MSMEG_1834 – Phosphomannomutase/phosphoglucomutase in Mycolicibacterium smegmatis [A0QTG6]

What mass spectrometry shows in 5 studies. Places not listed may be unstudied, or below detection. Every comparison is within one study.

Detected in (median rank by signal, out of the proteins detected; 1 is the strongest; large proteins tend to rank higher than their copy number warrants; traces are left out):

cultured cells | #450 of 3600 (4 studies, 290 to 630)

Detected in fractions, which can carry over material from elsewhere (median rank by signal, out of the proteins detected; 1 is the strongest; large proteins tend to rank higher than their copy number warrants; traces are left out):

cultured cells, soluble fraction | #360 of 1600 (1 study)
cultured cells, ribosomes | #540 of 3100 (1 study)